**Gallus gallus BTB domain-containing protein (KCTD12B)**

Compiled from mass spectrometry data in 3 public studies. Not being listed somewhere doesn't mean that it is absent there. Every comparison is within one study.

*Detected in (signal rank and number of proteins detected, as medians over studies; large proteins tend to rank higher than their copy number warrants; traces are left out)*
- DT40 cells; #1100 of 4100 (1 study)
- brain; #2200 of 6300 (1 study)
- liver; #2900 of 5300 (1 study)